# Staphylococcus aureus hemB Delta-aminolevulinic acid dehydratase

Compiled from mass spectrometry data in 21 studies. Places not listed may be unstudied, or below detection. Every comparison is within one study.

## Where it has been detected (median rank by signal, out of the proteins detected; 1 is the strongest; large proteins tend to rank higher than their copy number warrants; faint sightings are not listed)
cultured cells | #360 of 1400 (19 studies, middle half 270 to 470)

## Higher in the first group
nanopillar surface NW-850-5 vs smooth titanium control surface [Staphylococcus aureus Newman cells recovered from titanium discs after 24 h]: 1.4-fold (n=3)
16 h vs 3 h of growth [cells of Staphylococcus aureus USA300 LAC grown in TSB]: 1.5-fold (n=4)
16 h vs 3 h of growth [secreted proteins from Staphylococcus aureus USA300 LAC cultures grown in TSB]: 1.8-fold (n=4)

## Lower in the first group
crizotinib (0.5x MIC, 1 h) vs untreated [S. aureus Newman cultured in TSB]: 1.5-fold (n=3)
500 µM 2,2-dipyridyl (6 h) vs untreated [Staphylococcus aureus USA300 LAC wild-type cells grown in TSB]: 1.7-fold (n=3)
cefazolin (16 µg/mL) vs untreated [Staphylococcus aureus USA300 JE2 cultures in BHI broth]: 1.6-fold (n=3)
growth in milk vs growth on BHI [Staphylococcus aureus JE2 (MRSA) cultures grown on agar]: 4.2-fold (n=5)
growth in milk vs growth on bovine serum [Staphylococcus aureus JE2 (MRSA) cultures grown on agar]: 5.1-fold (n=5)